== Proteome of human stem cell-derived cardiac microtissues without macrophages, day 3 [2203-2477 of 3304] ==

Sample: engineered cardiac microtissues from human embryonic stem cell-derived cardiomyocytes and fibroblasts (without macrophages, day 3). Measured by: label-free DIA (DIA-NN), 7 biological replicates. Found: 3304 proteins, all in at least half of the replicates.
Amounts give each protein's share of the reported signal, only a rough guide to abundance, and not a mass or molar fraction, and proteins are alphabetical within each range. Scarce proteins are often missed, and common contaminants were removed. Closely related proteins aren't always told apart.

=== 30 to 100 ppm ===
{"gene name": "AASDHPPT", "protein name": "L-aminoadipate-semialdehyde dehydrogenase-phosphopantetheinyl transferase"}
{"gene name": "AASS", "protein name": "Alpha-aminoadipic semialdehyde synthase, mitochondrial"}
{"gene name": "ABCD1", "protein name": "ATP-binding cassette sub-family D member 1"}
{"gene name": "ABCF2", "protein name": "ATP-binding cassette sub-family F member 2"}
{"gene name": "ABHD10", "protein name": "Palmitoyl-protein thioesterase ABHD10, mitochondrial"}
{"gene name": "ABHD12", "protein name": "Lysophosphatidylserine lipase ABHD12"}
{"gene name": "ABHD16A", "protein name": "Phosphatidylserine lipase ABHD16A"}
{"gene name": "ABI1", "protein name": "Abl interactor 1"}
{"gene name": "ACTL6A", "protein name": "Actin-like protein 6A"}
{"gene name": "ADCY5", "protein name": "Adenylate cyclase type 5"}
{"gene name": "AGFG1", "protein name": "Arf-GAP domain and FG repeat-containing protein 1"}
{"gene name": "AHNAK2", "protein name": "Protein AHNAK2"}
{"gene name": "ALAD", "protein name": "Delta-aminolevulinic acid dehydratase"}
{"gene name": "ALPK3", "protein name": "Alpha-protein kinase 3"}
{"gene name": "ANGPTL4", "protein name": "Angiopoietin-related protein 4"}
{"gene name": "AP1B1", "protein name": "AP-1 complex subunit beta-1"}
{"gene name": "AP1G1", "protein name": "AP-1 complex subunit gamma-1"}
{"gene name": "APOBEC3C", "protein name": "DNA dC->dU-editing enzyme APOBEC-3C"}
{"gene name": "ARHGAP17", "protein name": "Rho GTPase-activating protein 17"}
{"gene name": "ARHGEF1", "protein name": "Rho guanine nucleotide exchange factor 1"}
{"gene name": "ARMCX2", "protein name": "Armadillo repeat-containing X-linked protein 2"}
{"gene name": "ASMTL", "protein name": "Probable bifunctional dTTP/UTP pyrophosphatase/methyltransferase protein"}
{"gene name": "ATP13A3", "protein name": "Polyamine-transporting ATPase 13A3"}
{"gene name": "ATP6V1H", "protein name": "V-type proton ATPase subunit H"}
{"gene name": "BCLAF1", "protein name": "Bcl-2-associated transcription factor 1"}
{"gene name": "BCS1L", "protein name": "Mitochondrial chaperone BCS1"}
{"gene name": "BOLA2", "protein name": "BolA-like protein 2"}
{"gene name": "BTF3", "protein name": "Transcription factor BTF3"}
{"gene name": "BTF3L4", "protein name": "Transcription factor BTF3 homolog 4"}
{"gene name": "BUD31", "protein name": "Protein BUD31 homolog"}
{"gene name": "C11orf54", "protein name": "Ester hydrolase C11orf54"}
{"gene name": "C1RL", "protein name": "Complement C1r subcomponent-like protein"}
{"gene name": "CAB39", "protein name": "Calcium-binding protein 39"}
{"gene name": "CADM1", "protein name": "Cell adhesion molecule 1"}
{"gene name": "CBFB", "protein name": "Core-binding factor subunit beta"}
{"gene name": "CC2D1A", "protein name": "Coiled-coil and C2 domain-containing protein 1A"}
{"gene name": "CD109", "protein name": "CD109 antigen"}
{"gene name": "CDC42BPB", "protein name": "Serine/threonine-protein kinase MRCK beta"}
{"gene name": "CDC5L", "protein name": "Cell division cycle 5-like protein"}
{"gene name": "CDK5RAP3", "protein name": "CDK5 regulatory subunit-associated protein 3"}
{"gene name": "CEMIP", "protein name": "Cell migration-inducing and hyaluronan-binding protein"}
{"gene name": "CFC1B/CFC1", "protein name": "Cryptic family protein 1B"}
{"gene name": "CGNL1", "protein name": "Cingulin-like protein 1"}
{"gene name": "CHD6", "protein name": "Chromodomain-helicase-DNA-binding protein 6"}
{"gene name": "CLGN", "protein name": "Calmegin"}
{"gene name": "CMAS", "protein name": "N-acylneuraminate cytidylyltransferase"}
{"gene name": "CNBP", "protein name": "CCHC-type zinc finger nucleic acid binding protein"}
{"gene name": "CNOT1", "protein name": "CCR4-NOT transcription complex subunit 1"}
{"gene name": "COMMD3", "protein name": "COMM domain-containing protein 3"}
{"gene name": "COPS3", "protein name": "COP9 signalosome complex subunit 3"}
{"gene name": "COQ9", "protein name": "Ubiquinone biosynthesis protein COQ9, mitochondrial"}
{"gene name": "CORO7", "protein name": "Coronin-7"}
{"gene name": "COX7A2L", "protein name": "Cytochrome c oxidase subunit 7A2-like, mitochondrial"}
{"gene name": "CPS1", "protein name": "Carbamoyl-phosphate synthase [ammonia], mitochondrial"}
{"gene name": "CSPG4", "protein name": "Chondroitin sulfate proteoglycan 4"}
{"gene name": "CUL2", "protein name": "Cullin-2"}
{"gene name": "CYBRD1", "protein name": "Plasma membrane ascorbate-dependent reductase CYBRD1"}
{"gene name": "CZIB", "protein name": "CXXC motif containing zinc binding protein"}
{"gene name": "DBT", "protein name": "Lipoamide acyltransferase component of branched-chain alpha-keto acid dehydrogenase complex, mitochondrial"}
{"gene name": "DCTN4", "protein name": "Dynactin subunit 4"}
{"gene name": "DDX23", "protein name": "Probable ATP-dependent RNA helicase DDX23"}
{"gene name": "DDX27", "protein name": "Probable ATP-dependent RNA helicase DDX27"}
{"gene name": "DDX39A", "protein name": "ATP-dependent RNA helicase DDX39A"}
{"gene name": "DDX54", "protein name": "ATP-dependent RNA helicase DDX54"}
{"gene name": "DHRS7", "protein name": "Dehydrogenase/reductase SDR family member 7"}
{"gene name": "DOCK7", "protein name": "Dedicator of cytokinesis protein 7"}
{"gene name": "DPY19L1", "protein name": "Protein C-mannosyl-transferase DPY19L1"}
{"gene name": "DTYMK", "protein name": "Thymidylate kinase"}
{"gene name": "EDF1", "protein name": "Endothelial differentiation-related factor 1"}
{"gene name": "EEF1E1", "protein name": "Eukaryotic translation elongation factor 1 epsilon-1"}
{"gene name": "EGLN1", "protein name": "Egl nine homolog 1"}
{"gene name": "EHD3", "protein name": "EH domain-containing protein 3"}
{"gene name": "EIF2A", "protein name": "Eukaryotic translation initiation factor 2A"}
{"gene name": "EIF2B1", "protein name": "Translation initiation factor eIF2B subunit alpha"}
{"gene name": "ELAC2", "protein name": "Zinc phosphodiesterase ELAC protein 2"}
{"gene name": "EMC3", "protein name": "ER membrane protein complex subunit 3"}
{"gene name": "EML2", "protein name": "Echinoderm microtubule-associated protein-like 2"}
{"gene name": "EPDR1", "protein name": "Mammalian ependymin-related protein 1"}
{"gene name": "EPHX1", "protein name": "Epoxide hydrolase 1"}
{"gene name": "EPM2AIP1", "protein name": "EPM2A-interacting protein 1"}
{"gene name": "ERAP1", "protein name": "Endoplasmic reticulum aminopeptidase 1"}
{"gene name": "EXOC3", "protein name": "Exocyst complex component 3"}
{"gene name": "EXOC4", "protein name": "Exocyst complex component 4"}
{"gene name": "FAM114A1", "protein name": "Protein NOXP20"}
{"gene name": "FAM120A", "protein name": "Constitutive coactivator of PPAR-gamma-like protein 1"}
{"gene name": "FAM136A", "protein name": "Protein FAM136A"}
{"gene name": "FAM3C", "protein name": "Protein FAM3C"}
{"gene name": "FILIP1", "protein name": "Filamin-A-interacting protein 1"}
{"gene name": "FMR1", "protein name": "Fragile X messenger ribonucleoprotein 1"}
{"gene name": "FOXRED1", "protein name": "FAD-dependent oxidoreductase domain-containing protein 1"}
{"gene name": "FTO", "protein name": "Alpha-ketoglutarate-dependent dioxygenase FTO"}
{"gene name": "FUNDC2", "protein name": "FUN14 domain-containing protein 2"}
{"gene name": "GALC", "protein name": "Galactocerebrosidase"}
{"gene name": "GALNT1", "protein name": "Polypeptide N-acetylgalactosaminyltransferase 1"}
{"gene name": "GGA2", "protein name": "ADP-ribosylation factor-binding protein GGA2"}
{"gene name": "GGCT", "protein name": "Gamma-glutamylcyclotransferase"}
{"gene name": "GGH", "protein name": "Gamma-glutamyl hydrolase"}
{"gene name": "GGT5", "protein name": "Glutathione hydrolase 5 proenzyme"}
{"gene name": "GIT2", "protein name": "ARF GTPase-activating protein GIT2"}
{"gene name": "GMPPA", "protein name": "Mannose-1-phosphate guanylyltransferase regulatory subunit alpha"}
{"gene name": "GNB4", "protein name": "Guanine nucleotide-binding protein subunit beta-4"}
{"gene name": "GOLGB1", "protein name": "Golgin subfamily B member 1"}
{"gene name": "GORASP2", "protein name": "Golgi reassembly-stacking protein 2"}
{"gene name": "GPC1", "protein name": "Glypican-1"}
{"gene name": "GRB2", "protein name": "Growth factor receptor-bound protein 2"}
{"gene name": "HAX1", "protein name": "HCLS1-associated protein X-1"}
{"gene name": "HDAC6", "protein name": "Protein deacetylase HDAC6"}
{"gene name": "HDGFL3", "protein name": "Hepatoma-derived growth factor-related protein 3"}
{"gene name": "HDHD3", "protein name": "Haloacid dehalogenase-like hydrolase domain-containing protein 3"}
{"gene name": "HEATR3", "protein name": "HEAT repeat-containing protein 3"}
{"gene name": "HGS", "protein name": "Hepatocyte growth factor-regulated tyrosine kinase substrate"}
{"gene name": "HS1BP3", "protein name": "HCLS1-binding protein 3"}
{"gene name": "HS2ST1", "protein name": "Heparan sulfate 2-O-sulfotransferase 1"}
{"gene name": "HSD17B8", "protein name": "(3R)-3-hydroxyacyl-CoA dehydrogenase"}
{"gene name": "HSPA13", "protein name": "Heat shock 70 kDa protein 13"}
{"gene name": "HSPA14", "protein name": "Heat shock 70 kDa protein 14"}
{"gene name": "IFI16", "protein name": "Gamma-interferon-inducible protein 16"}
{"gene name": "IGLL5/IGLC6/IGLC1/…", "protein name": "Immunoglobulin lambda-like polypeptide 5"}
{"gene name": "ILKAP", "protein name": "Integrin-linked kinase-associated serine/threonine phosphatase 2C"}
{"gene name": "IMP3", "protein name": "U3 small nucleolar ribonucleoprotein protein IMP3"}
{"gene name": "ISCA2", "protein name": "Iron-sulfur cluster assembly 2 homolog, mitochondrial"}
{"gene name": "KANK2", "protein name": "KN motif and ankyrin repeat domain-containing protein 2"}
{"gene name": "KDSR", "protein name": "3-ketodihydrosphingosine reductase"}
{"gene name": "KLC4", "protein name": "Kinesin light chain 4"}
{"gene name": "KLHL31", "protein name": "Kelch-like protein 31"}
{"gene name": "LACTB", "protein name": "Serine beta-lactamase-like protein LACTB, mitochondrial"}
{"gene name": "LAMTOR3", "protein name": "Ragulator complex protein LAMTOR3"}
{"gene name": "LARP1", "protein name": "La-related protein 1"}
{"gene name": "LIPA", "protein name": "Lysosomal acid lipase/cholesteryl ester hydrolase"}
{"gene name": "LMF2", "protein name": "Lipase maturation factor 2"}
{"gene name": "LRBA", "protein name": "Lipopolysaccharide-responsive and beige-like anchor protein"}
{"gene name": "LRRFIP1", "protein name": "Leucine-rich repeat flightless-interacting protein 1"}
{"gene name": "LXN", "protein name": "Latexin"}
{"gene name": "LZIC", "protein name": "Protein LZIC"}
{"gene name": "MAP1S", "protein name": "Microtubule-associated protein 1S"}
{"gene name": "MAP7D1", "protein name": "MAP7 domain-containing protein 1"}
{"gene name": "MAPRE3", "protein name": "Microtubule-associated protein RP/EB family member 3"}
{"gene name": "MARCKS", "protein name": "Myristoylated alanine-rich C-kinase substrate"}
{"gene name": "MARCKSL1", "protein name": "MARCKS-related protein"}
{"gene name": "MCM4", "protein name": "DNA replication licensing factor MCM4"}
{"gene name": "MCTS1", "protein name": "Malignant T-cell-amplified sequence 1"}
{"gene name": "MCU", "protein name": "Calcium uniporter protein, mitochondrial"}
{"gene name": "MECP2", "protein name": "Methyl-CpG-binding protein 2"}
{"gene name": "MFN1", "protein name": "Mitofusin-1"}
{"gene name": "MIA3", "protein name": "Transport and Golgi organization protein 1 homolog"}
{"gene name": "MICAL3", "protein name": "[F-actin]-monooxygenase MICAL3"}
{"gene name": "MIPEP", "protein name": "Mitochondrial intermediate peptidase"}
{"gene name": "MRE11", "protein name": "Double-strand break repair protein MRE11"}
{"gene name": "MRPL10", "protein name": "Large ribosomal subunit protein uL10m"}
{"gene name": "MRPL16", "protein name": "Large ribosomal subunit protein uL16m"}
{"gene name": "MRPL18", "protein name": "Large ribosomal subunit protein uL18m"}
{"gene name": "MRPL40", "protein name": "Large ribosomal subunit protein mL40"}
{"gene name": "MRPL44", "protein name": "Large ribosomal subunit protein mL44"}
{"gene name": "MRPL45", "protein name": "Large ribosomal subunit protein mL45"}
{"gene name": "MRPL53", "protein name": "Large ribosomal subunit protein mL53"}
{"gene name": "MRPS15", "protein name": "Small ribosomal subunit protein uS15m"}
{"gene name": "MRPS33", "protein name": "Small ribosomal subunit protein mS33"}
{"gene name": "MTFP1", "protein name": "Mitochondrial fission process protein 1"}
{"gene name": "MTFR1L", "protein name": "Mitochondrial fission regulator 1-like"}
{"gene name": "MTPAP", "protein name": "Poly(A) RNA polymerase, mitochondrial"}
{"gene name": "MTREX", "protein name": "Exosome RNA helicase MTR4"}
{"gene name": "MYADM", "protein name": "Myeloid-associated differentiation marker"}
{"gene name": "MYCBP", "protein name": "c-Myc-binding protein"}
{"gene name": "MYH11", "protein name": "Myosin-11"}
{"gene name": "MYO1E", "protein name": "Unconventional myosin-Ie"}
{"gene name": "MYO6", "protein name": "Unconventional myosin-VI"}
{"gene name": "NAGA", "protein name": "Alpha-N-acetylgalactosaminidase"}
{"gene name": "NAV1", "protein name": "Neuron navigator 1"}
{"gene name": "NAXD", "protein name": "ATP-dependent (S)-NAD(P)H-hydrate dehydratase"}
{"gene name": "NCALD", "protein name": "Neurocalcin-delta"}
{"gene name": "NEB", "protein name": "Nebulin"}
{"gene name": "NLN", "protein name": "Neurolysin, mitochondrial"}
{"gene name": "NLRP2", "protein name": "NACHT, LRR and PYD domains-containing protein 2"}
{"gene name": "NMNAT1", "protein name": "Nicotinamide/nicotinic acid mononucleotide adenylyltransferase 1"}
{"gene name": "NOC2L", "protein name": "Nucleolar complex protein 2 homolog"}
{"gene name": "NOP2", "protein name": "28S rRNA (cytosine(4447)-C(5))-methyltransferase"}
{"gene name": "NPM3", "protein name": "Nucleoplasmin-3"}
{"gene name": "NRAS", "protein name": "GTPase NRas"}
{"gene name": "NRM", "protein name": "Nurim"}
{"gene name": "NT5C2", "protein name": "Cytosolic purine 5'-nucleotidase"}
{"gene name": "NUDCD2", "protein name": "NudC domain-containing protein 2"}
{"gene name": "NUDT16L1", "protein name": "Tudor-interacting repair regulator protein"}
{"gene name": "NUP133", "protein name": "Nuclear pore complex protein Nup133"}
{"gene name": "OGA", "protein name": "Protein O-GlcNAcase"}
{"gene name": "OPLAH", "protein name": "5-oxoprolinase"}
{"gene name": "OVCA2", "protein name": "Esterase OVCA2"}
{"gene name": "PACSIN2", "protein name": "Protein kinase C and casein kinase substrate in neurons protein 2"}
{"gene name": "PAM", "protein name": "Peptidyl-glycine alpha-amidating monooxygenase"}
{"gene name": "PAXX", "protein name": "Protein PAXX"}
{"gene name": "PC", "protein name": "Pyruvate carboxylase, mitochondrial"}
{"gene name": "PHF5A", "protein name": "PHD finger-like domain-containing protein 5A"}
{"gene name": "PLEKHO2", "protein name": "Pleckstrin homology domain-containing family O member 2"}
{"gene name": "PLPBP", "protein name": "Pyridoxal phosphate homeostasis protein"}
{"gene name": "POLR2A", "protein name": "DNA-directed RNA polymerase II subunit RPB1"}
{"gene name": "POLR2B", "protein name": "DNA-directed RNA polymerase II subunit RPB2"}
{"gene name": "PPAT", "protein name": "Amidophosphoribosyltransferase"}
{"gene name": "PPP1R12B", "protein name": "Protein phosphatase 1 regulatory subunit 12B"}
{"gene name": "PPP1R14B", "protein name": "Protein phosphatase 1 regulatory subunit 14B"}
{"gene name": "PPP2R5C", "protein name": "Serine/threonine-protein phosphatase 2A 56 kDa regulatory subunit gamma isoform"}
{"gene name": "PPP3CA", "protein name": "Protein phosphatase 3 catalytic subunit alpha"}
{"gene name": "PPP6C", "protein name": "Serine/threonine-protein phosphatase 6 catalytic subunit"}
{"gene name": "PPT1", "protein name": "Palmitoyl-protein thioesterase 1"}
{"gene name": "PRKAA2", "protein name": "5'-AMP-activated protein kinase catalytic subunit alpha-2"}
{"gene name": "PRKAB1", "protein name": "5'-AMP-activated protein kinase subunit beta-1"}
{"gene name": "PRPF31", "protein name": "U4/U6 small nuclear ribonucleoprotein Prp31"}
{"gene name": "PRPF4", "protein name": "U4/U6 small nuclear ribonucleoprotein Prp4"}
{"gene name": "PTK7", "protein name": "Inactive tyrosine-protein kinase 7"}
{"gene name": "PTPN23", "protein name": "Tyrosine-protein phosphatase non-receptor type 23"}
{"gene name": "PURA", "protein name": "Transcriptional activator protein Pur-alpha"}
{"gene name": "RAB34", "protein name": "Ras-related protein Rab-34"}
{"gene name": "RAB5B", "protein name": "Ras-related protein Rab-5B"}
{"gene name": "RABGGTA", "protein name": "Geranylgeranyl transferase type-2 subunit alpha"}
{"gene name": "RAD21", "protein name": "Double-strand-break repair protein rad21 homolog"}
{"gene name": "RANBP6", "protein name": "Ran-binding protein 6"}
{"gene name": "RBM8A", "protein name": "RNA-binding protein 8A"}
{"gene name": "RCSD1", "protein name": "CapZ-interacting protein"}
{"gene name": "REXO2", "protein name": "Oligoribonuclease, mitochondrial"}
{"gene name": "RFC5", "protein name": "Replication factor C subunit 5"}
{"gene name": "RNMT", "protein name": "mRNA cap guanine-N(7) methyltransferase"}
{"gene name": "RPL7L1", "protein name": "Ribosomal protein uL30-like"}
{"gene name": "SAR1B", "protein name": "Small COPII coat GTPase SAR1B"}
{"gene name": "SCFD1", "protein name": "Sec1 family domain-containing protein 1"}
{"gene name": "SCUBE3", "protein name": "Signal peptide, CUB and EGF-like domain-containing protein 3"}
{"gene name": "SCYL1", "protein name": "N-terminal kinase-like protein"}
{"gene name": "SDF2L1", "protein name": "Stromal cell-derived factor 2-like protein 1"}
{"gene name": "SEC16A", "protein name": "Protein transport protein Sec16A"}
{"gene name": "SEC24B", "protein name": "Protein transport protein Sec24B"}
{"gene name": "SEPHS1", "protein name": "Selenide, water dikinase 1"}
{"gene name": "SETD3", "protein name": "Actin-histidine N-methyltransferase"}
{"gene name": "SF3A2", "protein name": "Splicing factor 3A subunit 2"}
{"gene name": "SGSH", "protein name": "N-sulphoglucosamine sulphohydrolase"}
{"gene name": "SKIC2", "protein name": "Superkiller complex protein 2"}
{"gene name": "SMAP1", "protein name": "Stromal membrane-associated protein 1"}
{"gene name": "SNAP23", "protein name": "Synaptosomal-associated protein 23"}
{"gene name": "SNRPC", "protein name": "U1 small nuclear ribonucleoprotein C"}
{"gene name": "SNRPF", "protein name": "Small nuclear ribonucleoprotein F"}
{"gene name": "SNX8", "protein name": "Sorting nexin-8"}
{"gene name": "SON", "protein name": "Protein SON"}
{"gene name": "SORT1", "protein name": "Sortilin"}
{"gene name": "SPTLC1", "protein name": "Serine palmitoyltransferase 1"}
{"gene name": "SRP19", "protein name": "Signal recognition particle 19 kDa protein"}
{"gene name": "SRPX", "protein name": "Sushi repeat-containing protein SRPX"}
{"gene name": "SRRM1", "protein name": "Serine/arginine repetitive matrix protein 1"}
{"gene name": "SRSF9", "protein name": "Serine/arginine-rich splicing factor 9"}
{"gene name": "STAM", "protein name": "Signal transducing adapter molecule 1"}
{"gene name": "STAU1", "protein name": "Double-stranded RNA-binding protein Staufen homolog 1"}
{"gene name": "STBD1", "protein name": "Starch-binding domain-containing protein 1"}
{"gene name": "STK39", "protein name": "STE20/SPS1-related proline-alanine-rich protein kinase"}
{"gene name": "STRIP1", "protein name": "Striatin-interacting protein 1"}
{"gene name": "STX8", "protein name": "Syntaxin-8"}
{"gene name": "STXBP1", "protein name": "Syntaxin-binding protein 1"}
{"gene name": "SUMF2", "protein name": "Inactive C-alpha-formylglycine-generating enzyme 2"}
{"gene name": "TBC1D24", "protein name": "TBC1 domain family member 24"}
{"gene name": "TBCB", "protein name": "Tubulin-folding cofactor B"}
{"gene name": "TBL2", "protein name": "Transducin beta-like protein 2"}
{"gene name": "TIMM21", "protein name": "Mitochondrial import inner membrane translocase subunit Tim21"}
{"gene name": "TIMM8B", "protein name": "Mitochondrial import inner membrane translocase subunit Tim8 B"}
{"gene name": "TIMM9", "protein name": "Mitochondrial import inner membrane translocase subunit Tim9"}
{"gene name": "TMEM14C", "protein name": "Transmembrane protein 14C"}
{"gene name": "TMEM192", "protein name": "Transmembrane protein 192"}
{"gene name": "TMEM214", "protein name": "Transmembrane protein 214"}
{"gene name": "TMEM30A", "protein name": "Cell cycle control protein 50A"}
{"gene name": "TMLHE", "protein name": "Trimethyllysine dioxygenase, mitochondrial"}
{"gene name": "TUBG1/TUBG2", "protein name": "Tubulin gamma-1 chain"}
{"gene name": "TXN2", "protein name": "Thioredoxin, mitochondrial"}
{"gene name": "UBA5", "protein name": "Ubiquitin-like modifier-activating enzyme 5"}
{"gene name": "UBE3C", "protein name": "Ubiquitin-protein ligase E3C"}
{"gene name": "UFD1", "protein name": "Ubiquitin recognition factor in ER-associated degradation protein 1"}
{"gene name": "USP47", "protein name": "Ubiquitin carboxyl-terminal hydrolase 47"}
{"gene name": "VASP", "protein name": "Vasodilator-stimulated phosphoprotein"}
{"gene name": "VPS25", "protein name": "Vacuolar protein-sorting-associated protein 25"}
{"gene name": "VWA5A", "protein name": "von Willebrand factor A domain-containing protein 5A"}
{"gene name": "XIAP", "protein name": "E3 ubiquitin-protein ligase XIAP"}
{"gene name": "YTHDC1", "protein name": "YTH domain-containing protein 1"}
{"gene name": "ZC3HAV1", "protein name": "Zinc finger CCCH-type antiviral protein 1"}